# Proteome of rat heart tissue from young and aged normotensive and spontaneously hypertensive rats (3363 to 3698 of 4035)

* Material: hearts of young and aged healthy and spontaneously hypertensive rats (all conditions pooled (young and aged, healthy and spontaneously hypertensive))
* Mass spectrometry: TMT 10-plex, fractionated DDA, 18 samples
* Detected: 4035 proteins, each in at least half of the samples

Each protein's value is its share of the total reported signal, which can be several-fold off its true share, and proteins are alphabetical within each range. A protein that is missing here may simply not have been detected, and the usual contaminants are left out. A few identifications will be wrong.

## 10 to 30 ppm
* Lysophosphatidylserine lipase ABHD12 (Abhd12)
* Acyl-CoA dehydrogenase family member 11 (Acad11)
* Fatty acid CoA ligase Acsl3 (Acsl3)
* Disintegrin and metalloproteinase domain-containing protein 17 (Adam17)
* Uncharacterized protein C11orf96 homolog (Ag2)
* AP-2 complex subunit sigma (Ap2s1)
* Serum amyloid P-component (Apcs)
* Armadillo repeat-containing X-linked protein 3 (Armcx3)
* Biorientation of chromosomes in cell division protein 1 (Bod1)
* Bone marrow stromal antigen 2 (Bst2)
* Calcium-dependent secretion activator 1 (Cadps)
* Guided entry of tail-anchored proteins factor CAMLG (Camlg)
* Carbonyl reductase [NADPH] 3 (Cbr3)
* Coiled-coil and C2 domain-containing protein 1B (Cc2d1b)
* Cdc42 effector protein 1 (Cdc42ep1)
* Charged multivesicular body protein 5 (Chmp5)
* Methylosome subunit pICln (Clns1a)
* COMM domain-containing protein 5 (Commd5)
* COP9 signalosome complex subunit 8 (Cops8)
* Coronin-1B (Coro1b)
* Cathepsin Z (Ctsz)
* Sterol 26-hydroxylase, mitochondrial (Cyp27a1)
* Dehydrogenase/reductase SDR family member 7B (Dhrs7b)
* Disks large-associated protein 4 (Dlgap4)
* DnaJ homolog subfamily C member 16 (Dnajc16)
* DnaJ homolog subfamily C member 5 (Dnajc5)
* Dynein light chain roadblock-type 1 (Dynlrb1)
* Eukaryotic translation initiation factor 1A (Eif1a)
* Fatty acid synthase (Fasn)
* F-box only protein 30 (Fbxo30)
* Protein farnesyltransferase/geranylgeranyltransferase type-1 subunit alpha (Fnta)
* Cyclin-G-associated kinase (Gak)
* Cytokine-like nuclear factor N-PAC (Glyr1)
* Golgin subfamily A member 7 (Golga7)
* Glutathione S-transferase Mu 1 (Gstm1)
* Beta-hexosaminidase subunit alpha (Hexa)
* Very-long-chain 3-oxoacyl-CoA reductase (Hsd17b12)
* Heat shock 70 kDa protein 13 (Hspa13)
* Immunoglobulin-binding protein 1 (Igbp1)
* Inositol polyphosphate-4-phosphatase type I A (Inpp4a)
* Probable E3 ubiquitin-protein ligase IRF2BPL (Irf2bpl)
* Inositol 1,4,5-trisphosphate-gated calcium channel ITPR3 (Itpr3)
* Jupiter microtubule associated homolog 1 (Jpt1)
* Keratin, type II cytoskeletal 8 (Krt8)
* Ragulator complex protein LAMTOR1 (Lamtor1)
* Lipid droplet assembly factor 1 (Ldaf1)
* E3 ubiquitin-protein transferase MAEA (Maea)
* 72 kDa type IV collagenase (Mmp2)
* Mitochondrial inner membrane protein Mpv17 (Mpv17)
* Large ribosomal subunit protein uL23m (Mrpl23)
* Large ribosomal subunit protein uL30m (Mrpl30)
* Ribosome-recycling factor, mitochondrial (Mrrf)
* Bifunctional methylenetetrahydrofolate dehydrogenase/cyclohydrolase 2, mitochondrial (Mthfd2l)
* Myeloid-associated differentiation marker-like protein 2 (Myadml2)
* Myosin-7 (Myh7)
* Neurocalcin-delta (Ncald)
* Neurofilament medium polypeptide (Nefm)
* Nuclear factor 1 A-type (Nfia)
* Nuclear factor NF-kappa-B p105 subunit (Nfkb1)
* Atrial natriuretic peptide receptor 2 (Npr2)
* peptidyl-prolyl cis-trans isomerase C precursor (NP_001004215.1)
* myotubularin-related protein 9 (NP_001005761.1)
* E3 ubiquitin-protein ligase NEDD4-like (NP_001008301.2)
* epidermal growth factor receptor substrate 15 (NP_001009424.1)
* serum amyloid A-4 protein precursor (NP_001009478.1)
* insulin-like growth factor-binding protein 7 precursor (NP_001013066.1)
* splicing factor 45 (NP_001013076.1)
* ubiquitin-conjugating enzyme E2 R1 (NP_001013121.2)
* ATP-dependent RNA helicase DDX50 (NP_001013216.2)
* hemoglobin alpha, adult chain 1 (NP_001013875.1)
* A-kinase anchor protein 8-like (NP_001013968.1)
* synaptophysin-like protein 1 (NP_001014285.1)
* probable ATP-dependent RNA helicase DDX17 (NP_001015018.1)
* dolichyl-phosphate beta-glucosyltransferase (NP_001020578.1)
* surfeit locus protein 4 (NP_001029040.1)
* dynactin subunit 5 (NP_001032867.1)
* protein MON2 homolog (NP_001035266.2)
* general transcription factor 3C polypeptide 5 (NP_001073410.1)
* semaphorin-3B precursor (NP_001073411.1)
* ADP-ribosylation factor-binding protein GGA2 (NP_001093989.1)
* alpha-1,3/1,6-mannosyltransferase ALG2 (NP_001094180.1)
* CD99 antigen precursor (NP_001094274.1)
* sister chromatid cohesion protein PDS5 homolog B isoform 1 (NP_001095853.1)
* procollagen galactosyltransferase 1 precursor (NP_001099537.1)
* beta-actin-like protein 2 (NP_001099879.1)
* ragulator complex protein LAMTOR2 (NP_001099911.1)
* ragulator complex protein LAMTOR5 (NP_001099932.1)
* small integral membrane protein 26 (NP_001099990.1)
* GPI transamidase component PIG-T precursor (NP_001100010.2)
* uridine diphosphate glucose pyrophosphatase (NP_001100230.1)
* serine/threonine-protein kinase TBK1 (NP_001100256.1)
* eukaryotic translation initiation factor 1A, X-chromosomal (NP_001100433.1)
* DDB1- and CUL4-associated factor 7 (NP_001100527.1)
* ATP-dependent RNA helicase DDX42 (NP_001100529.1)
* cartilage intermediate layer protein 2 precursor (NP_001100777.1)
* vacuolar protein sorting-associated protein 41 homolog (NP_001100825.1)
* ubiquilin-4 (NP_001101158.1)
* nuclear pore complex protein Nup160 (NP_001101214.1)
* phosphoenolpyruvate carboxykinase (NP_001101847.2)
* tRNA (cytosine(34)-C(5))-methyltransferase (NP_001101873.1)
* GRB2-associated-binding protein 1 (NP_001101914.1)
* conserved oligomeric Golgi complex subunit 4 (NP_001101919.1)
* gamma-glutamylcyclotransferase (NP_001102099.1)
* charged multivesicular body protein 7 (NP_001102342.1)
* E3 ubiquitin-protein ligase DTX3L (NP_001102523.1)
* sarcospan (NP_001102725.1)
* SNW domain-containing protein 1 (NP_001102749.1)
* rho GTPase-activating protein 10 (NP_001102971.1)
* histone-lysine N-methyltransferase SETD7 (NP_001103028.1)
* tripartite motif-containing protein 47 (NP_001103055.1)
* AP-1 complex subunit sigma-2 (NP_001121003.1)
* fermitin family homolog 3 (NP_001121015.1)
* nudC domain-containing protein 1 (NP_001124033.1)
* putative peptidyl-tRNA hydrolase PTRHD1 (NP_001127996.1)
* lisH domain and HEAT repeat-containing protein KIAA1468 homolog (NP_001128018.1)
* raftlin (NP_001128483.1)
* inorganic pyrophosphatase 2, mitochondrial (NP_001129343.1)
* protein Hook homolog 3 (NP_001129570.1)
* uncharacterized protein LOC691083 (NP_001138334.1)
* semaphorin-4B precursor (NP_001163933.1)
* RNA binding motif protein 4 (NP_001163955.1)
* armadillo repeat-containing protein 8 (NP_001166825.1)
* E3 ubiquitin-protein ligase UBR2 (NP_001171542.1)
* F-BAR domain only protein 2 (NP_001178561.1)
* thyroid receptor-interacting protein 11 (NP_001178701.1)
* probable 10-formyltetrahydrofolate dehydrogenase ALDH1L2 (NP_001178707.1)
* uveal autoantigen with coiled-coil domains and ankyrin repeats (NP_001182493.1)
* protein NDRG4 isoform 1 precursor (NP_001258020.1)
* transcription factor E3 (NP_001258156.1)
* small nuclear ribonucleoprotein E (NP_001258166.1)
* collagen alpha-3(V) chain precursor (NP_068528.1)
* A disintegrin and metalloproteinase with thrombospondin motifs 1 precursor (NP_077376.2)
* fibroleukin precursor (NP_445907.2)
* DNA fragmentation factor subunit alpha (NP_446131.2)
* tyrosine-protein phosphatase non-receptor type 12 (NP_476456.2)
* tyrosine-protein phosphatase non-receptor type 23 (NP_476552.2)
* phospholipid phosphatase 3 (NP_620260.2)
* integrin beta-5 precursor (NP_671480.2)
* interferon-induced GTP-binding protein Mx1 (NP_775119.2)
* tRNA N6-adenosine threonylcarbamoyltransferase (Osgep)
* tRNA N6-adenosine threonylcarbamoyltransferase, mitochondrial (Osgepl1)
* Prolyl 4-hydroxylase subunit alpha-1 (P4ha1)
* Proprotein convertase subtilisin/kexin type 6 (Pcsk6)
* Astrocytic phosphoprotein PEA-15 (Pea15)
* Phytanoyl-CoA hydroxylase-interacting protein (Phyhip)
* Inactive phospholipid phosphatase 7 (Plpp7)
* Serine/threonine-protein phosphatase PP1-gamma catalytic subunit (Ppp1cc)
* E3 ubiquitin-protein ligase PPP1R11 (Ppp1r11)
* Serine/threonine-protein phosphatase 2B catalytic subunit beta isoform (Ppp3cb)
* Protein kinase C epsilon type (Prkce)
* Protein arginine N-methyltransferase 3 (Prmt3)
* Mitochondrial ribonuclease P catalytic subunit (Prorp)
* Protein preY, mitochondrial (Pyurf)
* UPF0449 protein C19orf25 homolog (Q6AY72)
* Ras-related protein Rab-4B (Rab4b)
* Ras-related protein Rab-8A (Rab8a)
* RNA-binding protein 8A (Rbm8a)
* E3 ubiquitin-protein ligase RNF181 (Rnf181)
* Ras-related GTP-binding protein B (RragB)
* Reticulon-1 (Rtn1)
* Protein transport protein Sec31A (Sec31a)
* Epsilon-sarcoglycan (Sgce)
* Sequestosome-1 (Sqstm1)
* SLIT-ROBO Rho GTPase-activating protein 2 (Srgap2)
* STAM-binding protein (Stambp)
* Metalloreductase STEAP3 (Steap3)
* Syntaxin-5 (Stx5)
* Sulfotransferase 1A1 (Sult1a1)
* Small ubiquitin-related modifier 3 (Sumo3)
* Mitochondrial import inner membrane translocase subunit Tim17-A (Timm17a)
* TLE family member 5 (Tle5)
* Trafficking protein particle complex subunit 1 (Trappc1)
* E3 ubiquitin-protein ligase TRIM63 (Trim63)
* Tubulin alpha-3 chain (Tuba3a)
* Thioredoxin-interacting protein (Txnip)
* Vesicle-associated membrane protein 5 (Vamp5)
* Deubiquitinating protein VCPIP1 (Vcpip1)
* Methylosome protein WDR77 (Wdr77)
* mitochondrial import receptor subunit TOM5 homolog (XP_001055588.4)
* COX assembly mitochondrial protein 2 homolog isoform X1 (XP_002728664.1)
* UHRF1-binding protein 1 (XP_002728967.2)
* small ubiquitin-related modifier 2 (XP_002729504.1)
* WASH complex subunit strumpellin (XP_002729862.2)
* endosialin (XP_003749088.1)
* putative RNA-binding protein 15 (XP_003749428.1)
* guanylate-binding protein 1-like isoform X2 (XP_003749458.2)
* spermidine synthase (XP_003749506.1)
* protein archease isoform X1 (XP_003750084.3)
* glutamyl-tRNA(Gln) amidotransferase subunit C, mitochondrial-like (XP_003751247.1)
* isochorismatase domain-containing protein 2 isoform X1 (XP_006228336.1)
* proline-rich AKT1 substrate 1 isoform X1 (XP_006229065.1)
* synaptic functional regulator FMR1 isoform X1 (XP_006229592.1)
* SRSF protein kinase 3 isoform X1 (XP_006229620.1)
* glucose 1,6-bisphosphate synthase isoform X1 (XP_006229855.1)
* E3 ubiquitin-protein ligase TRIM21 isoform X1 (XP_006229946.1)
* cleavage and polyadenylation specificity factor subunit 7 isoform X1 (XP_006231124.1)
* very low-density lipoprotein receptor isoform X1 (XP_006231260.1)
* Golgi-specific brefeldin A-resistance guanine nucleotide exchange factor 1 isoform X1 (XP_006231558.1)
* arfaptin-1 isoform X2 (XP_006232608.1)
* ubiquitin-conjugating enzyme E2 D3 isoform X1 (XP_006233396.1)
* 28S ribosomal protein S2, mitochondrial isoform X1 (XP_006233894.1)
* RNA-binding motif, single-stranded-interacting protein 1 isoform X1 (XP_006234296.1)
* protein lunapark isoform X1 (XP_006234444.1)
* lysosomal acid phosphatase isoform X1 (XP_006234562.1)
* CUGBP Elav-like family member 1 isoform X1 (XP_006234588.1)
* membrane-associated guanylate kinase, WW and PDZ domain-containing protein 1 isoform X1 (XP_006236989.1)
* calcium/calmodulin-dependent protein kinase type 1 isoform X1 (XP_006237061.1)
* cat eye syndrome critical region protein 5 isoform X2 (XP_006237309.1)
* fructose-2,6-bisphosphatase TIGAR isoform X1 (XP_006237563.1)
* pleckstrin homology domain-containing family F member 2 isoform X1 (XP_006237934.1)
* ubiquitin-associated protein 2 isoform X1 (XP_006238113.1)
* Golgi-associated plant pathogenesis-related protein 1 isoform X1 (XP_006238202.1)
* PC4 and SFRS1-interacting protein isoform X1 (XP_006238415.1)
* ADAMTS-like protein 5 isoform X1 (XP_006240977.1)
* lamin-B2 isoform X2 (XP_006241097.1)
* calponin-2 isoform X1 (XP_006241100.1)
* SCY1-like protein 2 isoform X1 (XP_006241303.1)
* transcriptional coactivator YAP1 isoform X1 (XP_006242550.1)
* tubulin-specific chaperone cofactor E-like protein isoform X1 (XP_006242921.1)
* neuroplastin isoform X1 (XP_006243234.1)
* ubiquitin carboxyl-terminal hydrolase 19 isoform X1 (XP_006243855.1)
* microtubule-associated protein 4 isoform X9 (XP_006243883.1)
* kelch-like protein 40 isoform X1 (XP_006244168.1)
* hepatoma-derived growth factor-related protein 2 isoform X1 (XP_006244351.1)
* WD repeat and FYVE domain-containing protein 1 isoform X1 (XP_006245252.1)
* striated muscle-specific serine/threonine-protein kinase isoform X6 (XP_006245318.1)
* selenocysteine lyase isoform X1 (XP_006245493.1)
* tyrosine-protein kinase Yes isoform X1 (XP_006245737.1)
* E3 ubiquitin-protein ligase MGRN1 isoform X1 (XP_006245854.1)
* zinc finger protein 598 isoform X1 (XP_006245996.1)
* C-Jun-amino-terminal kinase-interacting protein 3 isoform X1 (XP_006246015.1)
* ubiquitin-conjugating enzyme E2 B isoform X1 (XP_006246405.1)
* phosphoribosylformylglycinamidine synthase isoform X1 (XP_006246672.1)
* epsin-3 isoform X1 (XP_006247264.1)
* C-type mannose receptor 2 isoform X1 (XP_006247693.1)
* protein SON isoform X1 (XP_006248126.1)
* vacuolar fusion protein CCZ1 homolog isoform X1 (XP_006248940.1)
* ubiquitin carboxyl-terminal hydrolase isozyme L5 isoform X1 (XP_006250022.1)
* protein furry homolog-like isoform X1 (XP_006250979.1)
* phospholipid-transporting ATPase IA isoform X2 (XP_006251036.1)
* glia maturation factor beta isoform X1 (XP_006251876.1)
* calcium homeostasis endoplasmic reticulum protein isoform X1 (XP_006252858.1)
* probable cysteine--tRNA ligase, mitochondrial isoform X1 (XP_006253522.2)
* PDZ and LIM domain protein 7 isoform X4 (XP_006253673.3)
* translocon-associated protein subunit alpha isoform X1 (XP_006253897.1)
* serpin B9 isoform X1 (XP_006253934.1)
* poly(A) RNA polymerase, mitochondrial isoform X1 (XP_006254133.1)
* alpha-protein kinase 2 (XP_006254949.1)
* casein kinase II subunit alpha' isoform X1 (XP_006255144.1)
* protein FAM192A isoform X1 (XP_006255173.1)
* COX assembly mitochondrial protein 2 homolog isoform X2 (XP_006255761.1)
* 1-acyl-sn-glycerol-3-phosphate acyltransferase alpha isoform X1 (XP_006256034.1)
* ICOS ligand isoform X1 (XP_006256322.1)
* activating signal cointegrator 1 complex subunit 1 isoform X1 (XP_006256466.1)
* hepatoma-derived growth factor-related protein 3 isoform X1 (XP_008757718.1)
* dedicator of cytokinesis protein 1 isoform X1 (XP_008758209.1)
* LOW QUALITY PROTEIN: probable glutamate--tRNA ligase, mitochondrial (XP_008758578.2)
* twinkle protein, mitochondrial isoform X1 (XP_008758651.1)
* spermatogenesis-associated protein 5 isoform X1 (XP_008759154.1)
* rap guanine nucleotide exchange factor 2 isoform X1 (XP_008759314.1)
* ragulator complex protein LAMTOR2 isoform X1 (XP_008759356.1)
* transcriptional repressor p66-beta isoform X1 (XP_008759366.1)
* DENN domain-containing protein 4B isoform X1 (XP_008759470.1)
* transmembrane and coiled-coil domains protein 1 isoform X1 (XP_008761489.2)
* loss of heterozygosity 12 chromosomal region 1 protein isoform X1 (XP_008761616.1)
* metastasis-associated protein MTA1 isoform X1 (XP_008763171.1)
* serine/threonine-protein phosphatase 2A 56 kDa regulatory subunit gamma isoform isoform X2 (XP_008763181.1)
* partner of Y14 and mago isoform X1 (XP_008763254.1)
* serine/threonine-protein kinase 3 isoform X1 (XP_008763680.1)
* neural cell adhesion molecule 1 isoform X1 (XP_008764414.1)
* tropomyosin alpha-1 chain isoform X6 (XP_008764430.1)
* phosphopantothenoylcysteine decarboxylase isoform X1 (XP_008764525.1)
* trafficking kinesin-binding protein 2 isoform X1 (XP_008765294.1)
* ribulose-phosphate 3-epimerase isoform X1 (XP_008765509.1)
* myosin light chain 1/3, skeletal muscle isoform isoform X1 (XP_008765516.1)
* mitochondrial fission factor isoform X8 (XP_008765544.1)
* butyrophilin-like protein 9 isoform X1 (XP_008765947.1)
* rho guanine nucleotide exchange factor 15 isoform X2 (XP_008766012.1)
* ephrin-B3 isoform X1 (XP_008766058.1)
* basic salivary proline-rich protein 1-like isoform X1 (XP_008766364.1)
* proteasome assembly chaperone 1 isoform X1 (XP_008766793.1)
* EVI5-like protein isoform X1 (XP_008767270.1)
* centrosomal protein of 170 kDa isoform X1 (XP_008768034.1)
* anthrax toxin receptor 2 isoform X1 (XP_008768305.1)
* epidermal growth factor receptor isoform X1 (XP_008768638.1)
* spectrin beta chain, non-erythrocytic 1 isoform X3 (XP_008768684.1)
* junctional protein associated with coronary artery disease isoform X1 (XP_008770006.1)
* vacuolar protein sorting-associated protein 52 homolog isoform X1 (XP_008770928.1)
* LOW QUALITY PROTEIN: RT1 class I histocompatibility antigen, AA alpha chain-like (XP_008770991.2)
* TATA-binding protein-associated factor 2N-like (XP_008772036.1)
* LOW QUALITY PROTEIN: protein quaking-like (XP_017445385.1)
* glucosylceramidase isoform X1 (XP_017446596.1)
* protein LAP2 isoform X7 (XP_017446674.1)
* LOW QUALITY PROTEIN: guanylate-binding protein 7-like isoform X1 (XP_017446843.1)
* pantothenate kinase 2, mitochondrial isoform X1 (XP_017447073.1)
* adenosine deaminase-like protein isoform X1 (XP_017447224.1)
* myosin-7B isoform X1 (XP_017447271.1)
* rap guanine nucleotide exchange factor 1 isoform X1 (XP_017447591.1)
* SRSF protein kinase 2 isoform X1 (XP_017448002.1)
* protein cereblon isoform X1 (XP_017448055.1)
* LOW QUALITY PROTEIN: DENN domain-containing protein 5B isoform X1 (XP_017448586.1)
* regulator of chromosome condensation isoform X1 (XP_017449113.1)
* rho guanine nucleotide exchange factor 10-like protein isoform X1 (XP_017449352.1)
* glyceraldehyde-3-phosphate dehydrogenase (XP_017449452.1)
* protein CEBPZOS isoform X1 (XP_017449879.1)
* UDP-N-acetylhexosamine pyrophosphorylase isoform X1 (XP_017450023.1)
* trinucleotide repeat-containing gene 6B protein isoform X1 (XP_017450134.1)
* 60S ribosomal protein L29 isoform X1 (XP_017450989.1)
* lysM and putative peptidoglycan-binding domain-containing protein 2 isoform X1 (XP_017451061.1)
* casein kinase I isoform X1 (XP_017451377.1)
* muscular LMNA-interacting protein isoform X10 (XP_017451586.1)
* unconventional myosin-VI isoform X1 (XP_017451589.1)
* band 4.1-like protein 3 isoform X3 (XP_017451724.1)
* arf-GAP with GTPase, ANK repeat and PH domain-containing protein 1 isoform X1 (XP_017451979.1)
* epsin-2 isoform X1 (XP_017452995.1)
* poly (XP_017453482.1)
* nuclear cap-binding protein subunit 2 isoform X1 (XP_017453563.1)
* uncharacterized protein KIAA1671 homolog isoform X1 (XP_017454037.1)
* troponin I, slow skeletal muscle isoform X1 (XP_017454260.1)
* glycosaminoglycan xylosylkinase isoform X1 (XP_017454300.1)
* peptidyl-prolyl cis-trans isomerase A isoform X1 (XP_017454574.1)
* nuclear pore complex protein Nup54 isoform X1 (XP_017454830.1)
* dedicator of cytokinesis protein 9 isoform X1 (XP_017455074.1)
* optineurin isoform X1 (XP_017455943.1)
* acyl-CoA-binding domain-containing protein 5 isoform X3 (XP_017456066.1)
* acyl-CoA-binding domain-containing protein 5 isoform X13 (XP_017456071.1)
* glucocorticoid receptor isoform X1 (XP_017456332.1)
* COMM domain-containing protein 10 isoform X1 (XP_017456487.1)
* peroxiredoxin-4 isoform X2 (XP_017457660.1)
* actin, cytoplasmic 1-like (XP_017457909.1)
* protein odr-4 homolog isoform X1 (XP_222746.4)
* WASH complex subunit 7 isoform X1 (XP_235003.3)
* U2 snRNP-associated SURP motif-containing protein isoform X3 (XP_236501.3)
* pleckstrin homology domain-containing family A member 6 isoform X1 (XP_341119.5)
* TBC1 domain family member 13 (XP_575106.2)
* Zinc-regulated GTPase metalloprotein activator 1 (Zng1)